== PAT1H1 Protein PAT1 homolog 1, Arabidopsis thaliana [F4J077] ==

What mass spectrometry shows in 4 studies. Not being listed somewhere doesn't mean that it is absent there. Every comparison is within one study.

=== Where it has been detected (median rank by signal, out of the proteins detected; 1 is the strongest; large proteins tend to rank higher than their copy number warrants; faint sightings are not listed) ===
seedling  no. 3100 of 5800 (1 study)
whole plant  no. 6600 of 10000 (1 study)

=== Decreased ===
nitrogen starvation vs control with nitrogen, in atg5 knockout [Arabidopsis thaliana plants]: 1.6-fold (n=4)

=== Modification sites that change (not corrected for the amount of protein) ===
S354 phosphorylation (F4J077): phosphate vs phosphite [Arabidopsis thaliana suspension cell cultures]: 2.2-fold higher (n=3)